## Danio rerio fmr1 (KH domain containing RNA-binding protein FMR1)

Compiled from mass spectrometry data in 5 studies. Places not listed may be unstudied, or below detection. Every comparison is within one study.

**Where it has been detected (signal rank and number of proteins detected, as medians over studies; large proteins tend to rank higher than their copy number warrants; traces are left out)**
  larva [rank 1900 of 6000 (1 study)]
  ventricle [rank 1900 of 5000 (1 study)]
  atrium [rank 2300 of 5300 (1 study)]
  liver [rank 2400 of 5200 (1 study)]
  PAC2 cells [rank 2800 of 6400 (1 study)]
  larval trunk [rank 2800 of 5700 (1 study)]